# Igh-1a (Ig gamma-2B chain C region), Rattus norvegicus

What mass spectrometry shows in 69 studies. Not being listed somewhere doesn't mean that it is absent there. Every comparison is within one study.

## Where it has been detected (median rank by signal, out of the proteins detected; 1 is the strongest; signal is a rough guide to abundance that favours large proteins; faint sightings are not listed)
blood serum	rank 18 of 660 (2 studies, 13 to 23)
periodontal ligament	rank 22 of 190 (1 study)
bronchoalveolar lavage fluid	rank 46 of 470 (1 study)
blood plasma	rank 59 of 230 (3 studies, 15 to 79)
cerebrospinal fluid	rank 110 of 730 (2 studies, 34 to 190)
skin	rank 140 of 780 (1 study)
lung	rank 390 of 5100 (3 studies, 380 to 1600)
muscle	rank 260 of 1400 (1 study)
prostate	rank 460 of 3900 (1 study)
spleen	rank 380 of 2600 (1 study)
cochlea	rank 410 of 2000 (1 study)
urine	rank 420 of 1900 (1 study)
blood	rank 400 of 1400 (1 study)
biotube graft	rank 450 of 1600 (1 study)
testis	rank 660 of 3000 (4 studies, 120 to 2000)
thymus	rank 760 of 3800 (1 study)
submandibular gland	rank 890 of 4700 (1 study)
skeletal muscle	rank 660 of 2600 (2 studies, 450 to 880)
liver	rank 760 of 3400 (11 studies, middle half 660 to 1300)
ovary	rank 710 of 2400 (1 study)
heart	rank 670 of 2100 (11 studies, middle half 420 to 910)
neurointermediate lobe of pituitary	rank 1300 of 7400 (2 studies)
plantaris muscle	rank 510 of 1100 (1 study)
trigeminal ganglion	rank 1100 of 4800 (1 study)
right ventricle	rank 560 of 1000 (1 study)
kidney	rank 1200 of 4000 (6 studies, 420 to 4500)
heart left ventricle	rank 1100 of 3300 (5 studies, 240 to 1400)
heart primordium	rank 1800 of 7200 (1 study)
colon	rank 880 of 1800 (1 study)
heart ventricle	rank 980 of 2100 (1 study)
hippocampus	rank 1600 of 4400 (5 studies, 820 to 4700)
spinal cord	rank 1800 of 5100 (2 studies, 130 to 3600)
medial prefrontal cortex	rank 2000 of 4500 (1 study)
brain	rank 1800 of 3300 (7 studies, 770 to 4600)
frontal cortex	rank 2300 of 5800 (2 studies, 1900 to 2800)
lateral septum	rank 2000 of 3800 (1 study)
glomerulus	rank 2700 of 6200 (1 study)
primitive heart tube	rank 3000 of 7100 (1 study)
medial amygdala	rank 3200 of 4500 (1 study)
nucleus accumbens	rank 4100 of 5900 (2 studies, 3100 to 5100)

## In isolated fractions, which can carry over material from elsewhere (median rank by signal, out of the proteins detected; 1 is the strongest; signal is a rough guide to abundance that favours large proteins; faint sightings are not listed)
urine, extracellular vesicles	rank 40 of 410 (1 study)
liver, microsomes	rank 720 of 5400 (1 study)

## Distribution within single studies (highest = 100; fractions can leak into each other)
heart 100, lung 51, spleen 49, skeletal muscle 44, down to brain 4
lung 100, skeletal muscle 39, kidney 21, testis 14

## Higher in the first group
right cerebral cortex of adult rats; MCAO with 1 day reperfusion vs sham: 2.8× (n=4)
heart tissue of rats; 15 days vs day of myocardial infarction, untreated: 4.3× (n=3)
left ventricular myocardium of adult male Sprague-Dawley rats; 4 h after 13.5 min ischemia-reperfusion vs early time point, without preconditioning: 2.3× (n=8)
lung tissue of rats; 3 h after oleic acid vs before treatment: 13× (n=3)
lung tissue of rats; 6 h after oleic acid vs before treatment: 6.7× (n=3)
lung tissue of rats; 24 h after oleic acid vs before treatment: 4.5× (n=3)
spinal cord of adult Sprague-Dawley rats; cryoapplication spinal cord injury site vs intact (15 h): 10× (n=2)

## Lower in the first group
angiotumoroids of primary rat breast tumor cells co-cultured with adipose-derived microvascular fragments in low-attachment culture vs spheroids of rat adipose-derived microvascular fragments grown in low-attachment culture; angiotumoroid (tumor cells plus microvascular fragments) vs microvascular fragment spheroid: quantified only in MVF spheroid (n=4)
hearts of young Sprague-Dawley rats, males and females pooled; doxorubicin vs saline: 1.7× (n=6)
ventricular heart tissue of 3-week-old rats; Rbm20 knockout vs wild type: 1.9× (n=8)
liver of adult female Wistar rats; pregnancy (day 18 of gestation) vs non-pregnant: 2.9× (n=7)
liver of rats; ZSF1 obese HFpEF vs WKY control: 1.9× (n=5)

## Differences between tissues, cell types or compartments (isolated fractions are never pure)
femoral bone tissue of rats; defect callus with scaffold vs contralateral bone, non-diabetic rats, 21 days: 1.6× higher (n=4)
femoral bone tissue of rats; defect callus with scaffold vs contralateral bone, diabetic rats, 21 days: 1.5× higher (n=4)
Rattus norvegicus; kidney vs lung: 2.3× lower (n=8, technical repeats)
Rattus norvegicus; tubules vs glomeruli, after ex vivo perifusion: 4.8× lower (n=3)
Rattus norvegicus; liver vs brain: 7.1× higher (n=8, technical repeats)
Rattus norvegicus; lung vs kidney: 4.3× higher (n=4)
Rattus norvegicus; skeletal muscle vs liver, both fresh frozen: 1.6× lower (n=4)
Rattus norvegicus; leg muscle vs kidney: 2× higher (n=4)